# Proteome of mock-infected WSL-R wild boar lung cells (rows 1–197 of 394)

WSL-R is a stable cell line derived from wild boar lung and is commonly used to grow African swine fever virus in vitro. Here the cells were mock-infected and lysed whole 48 h later, as controls for infected cultures.

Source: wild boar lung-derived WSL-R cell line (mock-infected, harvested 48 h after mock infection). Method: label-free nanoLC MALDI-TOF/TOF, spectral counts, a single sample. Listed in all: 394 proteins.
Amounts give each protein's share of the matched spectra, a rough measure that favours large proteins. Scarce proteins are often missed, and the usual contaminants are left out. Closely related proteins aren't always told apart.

ENSSSCG00000011033 vimentin - NCBI gene 100522394 (ENSSSCP00000031624): 1.6%; ENSSSCG00000033299 filamin A - NCBI gene 733585 (ENSSSCP00000033222): 1.6%; ENSSSCG00000000145 myosin heavy chain 9 - NCBI gene 396904 (ENSSSCP00000000149): 1.2%; ENSSSCG00000028355 actin gamma 1 - NCBI gene 397653 (ENSSSCP00000028087): 1.2%; ENSSSCG00000000252 keratin 8 - NCBI gene 100152077 (ENSSSCP00000039737): 0.94%; ENSSSCG00000005601 heat shock protein family A (Hsp70) member 5 - NCBI gene 407060 (ENSSSCP00000055982): 0.85%; ENSSSCG00000022659 clathrin heavy chain - NCBI gene 100271929 (ENSSSCP00000023127): 0.85%; ENSSSCG00000004700 protein disulfide isomerase family A member 3 - NCBI gene 100156204 (ENSSSCP00000005064.SP): 0.85%; ENSSSCG00000001379 tubulin beta class I - NCBI gene 733686 (ENSSSCP00000001076): 0.76%; Tubulin alpha-1B chain (TUBA1B): 0.74%; ENSSSCG00000004578 annexin A2 - NCBI gene 406192 (ENSSSCP00000004935): 0.74%; ENSSSCG00000015140 heat shock protein family A (Hsp70) member 8 - NCBI gene 100511890 (ENSSSCP00000016063): 0.71%; ENSSSCG00000001930 pyruvate kinase muscle - NCBI gene 100158154 (ENSSSCP00000002108): 0.68%; ENSSSCG00000039094 plectin - NCBI gene 110260403 (ENSSSCP00000059540): 0.62%; ENSSSCG00000026806 DExH-box helicase 9 - NCBI gene 100514066 (ENSSSCP00000029386): 0.62%; ENSSSCG00000011471 filamin B - NCBI gene 100514491 (ENSSSCP00000012224): 0.59%; ENSSSCG00000012365 moesin - NCBI gene 494458 (ENSSSCP00000044358): 0.56%; ENSSSCG00000010476 myoferlin - NCBI gene 100154898 (ENSSSCP00000011165): 0.56%; ENSSSCG00000001701 heat shock protein 90 alpha family class B member 1 - NCBI gene 396742 (ENSSSCP00000001854): 0.56%; ENSSSCG00000038966 keratin 7 - HGNC:6445 (ENSSSCP00000043004): 0.56%; ENSSSCG00000030130 dihydropyrimidinase like 2 - NCBI gene 100151886 (ENSSSCP00000010316): 0.56%; ENSSSCG00000036702 actinin alpha 1 - NCBI gene 100513412 (ENSSSCP00000025103): 0.53%; ENSSSCG00000004489 eukaryotic translation elongation factor 1 alpha 1 - NCBI gene 574059 (ENSSSCP00000004843): 0.53%; ENSSSCG00000036350 heterogeneous nuclear ribonucleoprotein A2/B1 - NCBI gene 100521762 (ENSSSCP00000031185): 0.53%; ENSSSCG00000005267 annexin A1 - NCBI gene 396942 (ENSSSCP00000005658): 0.53%; ENSSSCG00000039148 prolyl 4-hydroxylase subunit beta - NCBI gene 110255932 (ENSSSCP00000039090.SP): 0.53%; ENSSSCG00000006496 lamin A/C - NCBI gene 100126859 (ENSSSCP00000006923): 0.5%.
ENSSSCG00000025675 eukaryotic translation elongation factor 2 - NCBI gene 100624328 (ENSSSCP00000048304): 0.5%; ENSSSCG00000004789 thrombospondin 1 - NCBI gene 492313 (ENSSSCP00000005158): 0.5%; ENSSSCG00000010370 annexin A8 - NCBI gene 100155930 (ENSSSCP00000011058): 0.47%; ENSSSCG00000016174 fibronectin 1 - NCBI gene 397620 (ENSSSCP00000017132): 0.47%; ENSSSCG00000022760 heterogeneous nuclear ribonucleoprotein K - NCBI gene 100622191 (ENSSSCP00000026450): 0.44%; ENSSSCG00000005300 valosin containing protein - NCBI gene 397524 (ENSSSCP00000005692): 0.44%; ENSSSCG00000016077 heat shock protein family D (Hsp60) member 1 - NCBI gene 492279 (ENSSSCP00000017033): 0.44%; Peptidyl-prolyl cis-trans isomerase A (PPIA): 0.41%; ENSSSCG00000032010 ribonuclease/angiogenin inhibitor 1 - NCBI gene 445517 (ENSSSCP00000043100): 0.41%; ENSSSCG00000029944 fatty acid synthase - NCBI gene 397561 (ENSSSCP00000021647): 0.41%; ENSSSCG00000015453 protein disulfide isomerase family A member 4 - NCBI gene 100522203 (ENSSSCP00000016385): 0.41%; ENSSSCG00000000685 triosephosphate isomerase 1 - NCBI gene 100157582 (ENSSSCP00000000730): 0.41%; Glyceraldehyde-3-phosphate dehydrogenase (GAPDH): 0.41%; ENSSSCG00000037929 histone cluster 1 H2B family member j - HGNC:4761 (ENSSSCP00000039887): 0.38%; ENSSSCG00000033673 solute carrier family 25 member 6 - NCBI gene 403155 (ENSSSCP00000048699): 0.38%; ENSSSCG00000006395 transgelin 2 - NCBI gene 100515893 (ENSSSCP00000006818): 0.38%; ENSSSCG00000000288 heterogeneous nuclear ribonucleoprotein A1 - NCBI gene 768103 (ENSSSCP00000033484): 0.38%; ENSSSCG00000000405 ATP synthase F1 subunit beta - NCBI gene 100157156 (ENSSSCP00000000432): 0.38%; ENSSSCG00000021408 transketolase - NCBI gene 100127150 (ENSSSCP00000026108): 0.38%; ENSSSCG00000016275 nucleolin - NCBI gene 100737210 (ENSSSCP00000017242): 0.38%; ENSSSCG00000000849 heat shock protein 90 beta family member 1 - NCBI gene 397191 (ENSSSCP00000000906): 0.35%; Non-selective voltage-gated ion channel VDAC1 (VDAC1): 0.35%; ENSSSCG00000011101 integrin subunit beta 1 - NCBI gene 397019 (ENSSSCP00000011838): 0.35%; ENSSSCG00000022343 enolase 1 - NCBI gene 100738870 (ENSSSCP00000024473): 0.35%; Tropomyosin alpha-4 chain (TPM4): 0.35%; Calreticulin (CALR): 0.35%; ENSSSCG00000012440 phosphoglycerate kinase 1 - NCBI gene 407608 (ENSSSCP00000013238): 0.35%.
ENSSSCG00000010517 phosphoglycerate mutase 1 - NCBI gene 100154776 (ENSSSCP00000011206): 0.35%; ENSSSCG00000014338 heat shock protein family A (Hsp70) member 9 - NCBI gene 100521183 (ENSSSCP00000015252): 0.35%; ENSSSCG00000025486 malate dehydrogenase 2 - NCBI gene 397039 (ENSSSCP00000025866): 0.32%; ENSSSCG00000004478 myosin VI - NCBI gene 397085 (ENSSSCP00000004831): 0.32%; ENSSSCG00000033854 galectin 1 - NCBI gene 414915 (ENSSSCP00000034087): 0.32%; ENSSSCG00000007586 fascin actin-bundling protein 1 - NCBI gene 100286741 (ENSSSCP00000008107): 0.32%; Vinculin (VCL): 0.32%; ENSSSCG00000001814 IQ motif containing GTPase activating protein 1 - NCBI gene 100157656 (ENSSSCP00000001984): 0.32%; ENSSSCG00000033065 histone H4 - NCBI gene 100621389 (ENSSSCP00000020000): 0.32%; ENSSSCG00000010253 hexokinase 1 - NCBI gene 100152344 (ENSSSCP00000037567): 0.29%; ENSSSCG00000028996 aldehyde dehydrogenase 1 family member A1 - NCBI gene 100517137 (ENSSSCP00000026814): 0.29%; ENSSSCG00000027224 poly(rC) binding protein 1 - NCBI gene 100511501 (ENSSSCP00000022410): 0.29%; ENSSSCG00000003514 heparan sulfate proteoglycan 2 - NCBI gene 100517288 (ENSSSCP00000003814): 0.29%; ENSSSCG00000004294 synaptotagmin binding cytoplasmic RNA interacting protein - NCBI gene 100154370 (ENSSSCP00000004639): 0.29%; ENSSSCG00000039468 serpin family H member 1 - NCBI gene 396773 (ENSSSCP00000034354): 0.29%; ENSSSCG00000038994 chloride intracellular channel 4 - NCBI gene 100622787 (ENSSSCP00000041861): 0.29%; ENSSSCG00000006740 ATPase Na+/K+ transporting subunit alpha 1 - NCBI gene 397481 (ENSSSCP00000007190): 0.29%; ENSSSCG00000005979 annexin A13 - NCBI gene 100155380 (ENSSSCP00000006387): 0.29%; Nucleoside diphosphate kinase B (NME2): 0.29%; ENSSSCG00000008638 tyrosine 3-monooxygenase/tryptophan 5-monooxygenase activation protein theta - NCBI gene 100048964 (ENSSSCP00000009207): 0.29%; Non-selective voltage-gated ion channel VDAC2 (VDAC2): 0.29%; ENSSSCG00000032556 aldolase fructose-bisphosphate A - NCBI gene 110260081 (ENSSSCP00000035113): 0.29%; ENSSSCG00000033010 AHNAK nucleoprotein - NCBI gene 106504153 (ENSSSCP00000039377): 0.29%; ENSSSCG00000015106 hypoxia up-regulated 1 - NCBI gene 100516870 (ENSSSCP00000016029): 0.29%; ENSSSCG00000010368 glutamate dehydrogenase 1 - NCBI gene 100157162 (ENSSSCP00000011056): 0.29%; ENSSSCG00000039222 brain abundant membrane attached signal protein 1 - NCBI gene 100522108 (ENSSSCP00000044679): 0.29%; ENSSSCG00000014855 ribosomal protein S3 - NCBI gene 733671 (ENSSSCP00000015774): 0.26%.
ENSSSCG00000016998 nucleophosmin 1 - NCBI gene 100525313 (ENSSSCP00000018010): 0.26%; ENSSSCG00000036501 WD repeat domain 1 - NCBI gene 100622706 (ENSSSCP00000034755): 0.26%; ENSSSCG00000039071 chloride intracellular channel 1 - NCBI gene 110255330 (ENSSSCP00000050515): 0.26%; ENSSSCG00000016535 caldesmon 1 - NCBI gene 100524227 (ENSSSCP00000017521): 0.26%; ENSSSCG00000017089 annexin A6 - NCBI gene 100515934 (ENSSSCP00000018105): 0.26%; ENSSSCG00000025751 malate dehydrogenase 1 - NCBI gene 396894 (ENSSSCP00000008933): 0.26%; ENSSSCG00000001543 ribosomal protein L10a - NCBI gene 100037993 (ENSSSCP00000059535): 0.26%; ENSSSCG00000028485 Y-box binding protein 1 - NCBI gene 100620708 (ENSSSCP00000022947): 0.26%; ENSSSCG00000009746 RAN member RAS oncogene family - NCBI gene 397655 (ENSSSCP00000010408): 0.26%; ENSSSCG00000036014 ribosomal protein lateral stalk subunit P0 - NCBI gene 100049695 (ENSSSCP00000039777): 0.26%; ENSSSCG00000010203 heterogeneous nuclear ribonucleoprotein F - NCBI gene 100155475 (ENSSSCP00000010879): 0.26%; ENSSSCG00000010877 heterogeneous nuclear ribonucleoprotein U - HGNC:5048 (ENSSSCP00000011596): 0.26%; ENSSSCG00000013638 interleukin enhancer binding factor 3 - NCBI gene 100515360 (ENSSSCP00000028612): 0.26%; ENSSSCG00000015073 transgelin - NCBI gene 397021 (ENSSSCP00000015997): 0.26%; ENSSSCG00000000377 proliferation-associated 2G4 - NCBI gene 100737962 (ENSSSCP00000028107): 0.24%; ENSSSCG00000017578 integrin subunit alpha 3 - NCBI gene 100517053 (ENSSSCP00000018630): 0.24%; ENSSSCG00000013064 eukaryotic translation elongation factor 1 gamma - NCBI gene 397022 (ENSSSCP00000013894): 0.24%; ENSSSCG00000016974 microtubule associated protein 1B - NCBI gene 100519062 (ENSSSCP00000031795): 0.24%; Heat shock 70 kDa protein 1B (HSPA1B): 0.24%; D-3-phosphoglycerate dehydrogenase (PHGDH): 0.24%; ENSSSCG00000022742 peroxiredoxin 6 - NCBI gene 399538 (ENSSSCP00000026977): 0.24%; ENSSSCG00000039795 myosin light chain 6 - NCBI gene 396807 (ENSSSCP00000000402): 0.24%; ENSSSCG00000012926 pyruvate carboxylase - NCBI gene 397630 (ENSSSCP00000013743): 0.24%; ENSSSCG00000015988 heterogeneous nuclear ribonucleoprotein A3 - NCBI gene 100516520 (ENSSSCP00000016940): 0.24%; Trifunctional enzyme subunit alpha, mitochondrial (HADHA): 0.24%; Osteopontin (SPP1): 0.24%; ENSSSCG00000013366 lactate dehydrogenase A - NCBI gene 407245 (ENSSSCP00000014202): 0.24%.
ENSSSCG00000013538 KH-type splicing regulatory protein - NCBI gene 100516780 (ENSSSCP00000036543): 0.24%; ENSSSCG00000015710 actin related protein 3 - NCBI gene 396738 (ENSSSCP00000016650): 0.24%; ENSSSCG00000011137 GDP dissociation inhibitor 2 - NCBI gene 414427 (ENSSSCP00000011877): 0.24%; ENSSSCG00000003914 peroxiredoxin 1 - NCBI gene 100512476 (ENSSSCP00000004229): 0.24%; ENSSSCG00000009851 phosphatidylethanolamine binding protein 1 - NCBI gene 100518336 (ENSSSCP00000010514): 0.24%; ENSSSCG00000008633 protein disulfide isomerase family A member 6 - NCBI gene 100499564 (ENSSSCP00000009202.SP): 0.24%; ENSSSCG00000001852 isocitrate dehydrogenase (NADP(+)) 2 mitochondrial - NCBI gene 397603 (ENSSSCP00000002026): 0.24%; ENSSSCG00000009097 annexin A5 - NCBI gene 100521982 (ENSSSCP00000009706): 0.24%; ENSSSCG00000002535 heat shock protein 90 alpha family class A member 1 - NCBI gene 397028 (ENSSSCP00000002743): 0.21%; ENSSSCG00000014292 zinc finger CCHC-type containing 10 - NCBI gene 100524672 (ENSSSCP00000052080): 0.21%; ENSSSCG00000034617 ribosomal protein S27a - NCBI gene 100514637 (ENSSSCP00000049299): 0.21%; ENSSSCG00000037046 tubulin beta 4B class IVb - NCBI gene 100516352 (ENSSSCP00000037850): 0.21%; ENSSSCG00000000253 keratin 18 - NCBI gene 100126286 (ENSSSCP00000000268): 0.21%; Fatty acid-binding protein, heart (FABP3): 0.21%; ENSSSCG00000013602 heterogeneous nuclear ribonucleoprotein M - NCBI gene 100514153 (ENSSSCP00000031712): 0.21%; ENSSSCG00000008433 calmodulin 2 - NCBI gene 100522926 (ENSSSCP00000009000): 0.21%; ENSSSCG00000039962 heat shock protein family B (small) member 1 - NCBI gene 493184 (ENSSSCP00000008215): 0.21%; ENSSSCG00000012703 RNA binding motif protein X-linked - NCBI gene 100158042 (ENSSSCP00000013506): 0.21%; ENSSSCG00000005055 galectin 3 - NCBI gene 100038033 (ENSSSCP00000005434): 0.21%; Large ribosomal subunit protein eL6 (RPL6): 0.21%; Cofilin-1 (CFL1): 0.21%; ENSSSCG00000035904 ribosomal protein L7a - NCBI gene 110255317 (ENSSSCP00000033657): 0.21%; ENSSSCG00000006899 ribosomal protein L5 - NCBI gene 100135671 (ENSSSCP00000046769): 0.21%; ENSSSCG00000003165 ribosomal protein S11 - NCBI gene 100513660 (ENSSSCP00000003432): 0.21%; ENSSSCG00000034137 peptidylprolyl isomerase B - NCBI gene 100737887 (ENSSSCP00000035923): 0.21%; ENSSSCG00000030653 glucosidase II alpha subunit - NCBI gene 396938 (ENSSSCP00000025647): 0.21%; ENSSSCG00000032111 ribosomal protein L7 - NCBI gene 414418 (ENSSSCP00000040219): 0.21%.
ENSSSCG00000037236 ribosomal protein SA - NCBI gene 641351 (ENSSSCP00000012012): 0.21%; ENSSSCG00000014343 matrin 3 - NCBI gene 100521716 (ENSSSCP00000015258): 0.21%; ENSSSCG00000012405 ribosomal protein S4 X-linked - NCBI gene 397611 (ENSSSCP00000013201): 0.21%; ENSSSCG00000032003 glutathione S-transferase P-like - NCBI gene 100739163 (ENSSSCP00000049211): 0.21%; ENSSSCG00000016578 filamin C - NCBI gene 100518997 (ENSSSCP00000017562): 0.21%; Cytosol aminopeptidase (LAP3): 0.18%; ENSSSCG00000000104 DEAD-box helicase 17 - NCBI gene 100514347 (ENSSSCP00000000108): 0.18%; ENSSSCG00000008336 annexin A4 - NCBI gene 100312960 (ENSSSCP00000049224): 0.18%; ENSSSCG00000034815 U2 small nuclear RNA auxiliary factor 2 - NCBI gene 102167536 (ENSSSCP00000042718): 0.18%; ENSSSCG00000008303 chaperonin containing TCP1 subunit 7 - NCBI gene 100322871 (ENSSSCP00000008865): 0.18%; ENSSSCG00000038989 tyrosine 3-monooxygenase/tryptophan 5-monooxygenase activation protein epsilon - NCBI gene 100620600 (ENSSSCP00000038227): 0.18%; ENSSSCG00000013421 polypyrimidine tract binding protein 1 - NCBI gene 397461 (ENSSSCP00000032144): 0.18%; ENSSSCG00000000064 aconitase 2 - NCBI gene 396999 (ENSSSCP00000000070): 0.18%; ENSSSCG00000011237 programmed cell death 6 interacting protein - NCBI gene 100512811 (ENSSSCP00000011985): 0.18%; ENSSSCG00000006063 poly(A) binding protein cytoplasmic 1 - NCBI gene 100153958 (ENSSSCP00000006473): 0.18%; ENSSSCG00000020976 cysteine and glycine rich protein 1 - NCBI gene 100622890 (ENSSSCP00000024864): 0.18%; ENSSSCG00000038359 eukaryotic translation initiation factor 5A - NCBI gene 100517970 (ENSSSCP00000031752): 0.18%; 4-trimethylaminobutyraldehyde dehydrogenase (ALDH9A1): 0.18%; ENSSSCG00000008339 glutamine--fructose-6-phosphate transaminase 1 - NCBI gene 397209 (ENSSSCP00000008902): 0.18%; ENSSSCG00000016590 staphylococcal nuclease and tudor domain containing 1 - NCBI gene 100521760 (ENSSSCP00000017574): 0.18%; ENSSSCG00000017957 eukaryotic translation initiation factor 4A1 - NCBI gene 100101929 (ENSSSCP00000019023): 0.18%; ENSSSCG00000003402 phosphogluconate dehydrogenase - NCBI gene 397546 (ENSSSCP00000003687): 0.18%; ENSSSCG00000034448 ribosomal protein L13a - NCBI gene 780432 (ENSSSCP00000052582): 0.18%; ENSSSCG00000010261 pyrophosphatase (inorganic) 1 - NCBI gene 100155201 (ENSSSCP00000010939): 0.18%; Ubiquitin carboxyl-terminal hydrolase isozyme L1 (UCHL1): 0.18%; ENSSSCG00000006580 S100 calcium binding protein A2 - NCBI gene 100152729 (ENSSSCP00000030063): 0.18%; ENSSSCG00000029785 ribosomal protein S9 - NCBI gene 100622613 (ENSSSCP00000037770): 0.18%.
ENSSSCG00000011811 LIM domain containing preferred translocation partner in lipoma - NCBI gene 100626969 (ENSSSCP00000012582): 0.18%; ENSSSCG00000017907 profilin 1 - NCBI gene 100512494 (ENSSSCP00000018967): 0.18%; ENSSSCG00000034058 Rho GDP dissociation inhibitor alpha - NCBI gene 100529116 (ENSSSCP00000033276): 0.18%; ENSSSCG00000032609 histone H2A type 1-like - NCBI gene 100154071 (ENSSSCP00000001238): 0.18%; Alpha-crystallin B chain (CRYAB): 0.18%; ENSSSCG00000011147 aldo-keto reductase family 1 member C1 - NCBI gene 733634 (ENSSSCP00000058503): 0.18%; ENSSSCG00000035997 ribosomal protein L10 - NCBI gene 733593 (ENSSSCP00000035267): 0.18%; ENSSSCG00000010493 PDZ and LIM domain 1 - NCBI gene 100155592 (ENSSSCP00000011180): 0.18%; ENSSSCG00000007278 adenosylhomocysteinase - NCBI gene 497050 (ENSSSCP00000007750): 0.18%; ENSSSCG00000010340 Sus scrofa peroxiredoxin like 2A (PRXL2A) transcript variant 6 mRNA. - RefSeq mRNA NM_001359938 (ENSSSCP00000011028): 0.18%; ENSSSCG00000003930 ribosomal protein S8 - NCBI gene 100516861 (ENSSSCP00000004246): 0.18%; ENSSSCG00000011612 ribophorin I - NCBI gene 397606 (ENSSSCP00000012376): 0.18%; ENSSSCG00000009327 high mobility group box 1 - NCBI gene 445521 (ENSSSCP00000009955): 0.15%; ENSSSCG00000014031 heterogeneous nuclear ribonucleoprotein A/B - NCBI gene 100127170 (ENSSSCP00000014919): 0.15%; ENSSSCG00000015938 small RNA binding exonuclease protection factor La - NCBI gene 100152189 (ENSSSCP00000016890): 0.15%; ENSSSCG00000008986 septin 11 - NCBI gene 100523501 (ENSSSCP00000009590): 0.15%; ENSSSCG00000029830 ribosomal protein L8 - NCBI gene 100154456 (ENSSSCP00000020790): 0.15%; ENSSSCG00000003672 cyclase associated actin cytoskeleton regulatory protein 1 - NCBI gene 100621359 (ENSSSCP00000003976): 0.15%; ENSSSCG00000024655 prohibitin 2 - NCBI gene 100627467 (ENSSSCP00000026414): 0.15%; Small ribosomal subunit protein RACK1 (RACK1): 0.15%; ENSSSCG00000029411 calpain 2 - NCBI gene 397393 (ENSSSCP00000026311): 0.15%; ENSSSCG00000022080 ras homolog family member A - NCBI gene 396849 (ENSSSCP00000028230): 0.15%; Glucose-6-phosphate isomerase (GPI): 0.15%; ENSSSCG00000003691 myosin regulatory light chain 12B - NCBI gene 414399 (ENSSSCP00000003997): 0.15%; ENSSSCG00000016677 glycyl-tRNA synthetase - NCBI gene 100512260 (ENSSSCP00000017666): 0.15%; ENSSSCG00000004499 ATP synthase F1 subunit alpha - NCBI gene 100157880 (ENSSSCP00000004854): 0.15%; ENSSSCG00000003493 capping actin protein of muscle Z-line subunit beta - NCBI gene 100134958 (ENSSSCP00000003793): 0.15%.
ENSSSCG00000013600 RAB11B member RAS oncogene family - NCBI gene 100513782 (ENSSSCP00000014453): 0.15%; ENSSSCG00000032985 glutamic-oxaloacetic transaminase 2 - NCBI gene 396968 (ENSSSCP00000037314): 0.15%; ENSSSCG00000002965 actinin alpha 4 - NCBI gene 100517284 (ENSSSCP00000003207): 0.15%; ENSSSCG00000009888 endoplasmic reticulum protein 29 - NCBI gene 100156625 (ENSSSCP00000010555): 0.15%; ENSSSCG00000004058 ezrin - NCBI gene 100152815 (ENSSSCP00000004385): 0.15%; ENSSSCG00000039985 liver carboxylesterase-like - NCBI gene 110255234 (ENSSSCP00000040296.SP): 0.15%; ENSSSCG00000003385 Parkinsonism associated deglycase - NCBI gene 780404 (ENSSSCP00000003670): 0.15%; ENSSSCG00000029066 isopentenyl-diphosphate Delta-isomerase 1 - NCBI gene 100625049 (ENSSSCP00000025683): 0.15%.

Vimentin and filamin A lead the list, and keratins 8 and 7 also rank highly. Fibronectin and thrombospondin 1 are prominent too, so the line shows both epithelial and mesenchymal features.